Hordeum vulgare Aminopeptidase (A0A287MYC1)

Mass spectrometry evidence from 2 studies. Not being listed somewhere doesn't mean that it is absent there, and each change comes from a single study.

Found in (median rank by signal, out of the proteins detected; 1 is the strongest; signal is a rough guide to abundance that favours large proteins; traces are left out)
  root: #320 of 1900 (1 study)
  root tip: #650 of 3900 (1 study)
  shoot: #520 of 1800 (1 study)

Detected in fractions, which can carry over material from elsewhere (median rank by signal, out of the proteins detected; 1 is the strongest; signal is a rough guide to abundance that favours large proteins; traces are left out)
  root tip, chromosome-depleted fraction: #540 of 4200 (1 study)
  root tip, chromosomes: #610 of 3400 (1 study)

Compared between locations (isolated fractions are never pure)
  shoot vs root, untreated [Hordeum vulgare]: 1.6x lower (n=3)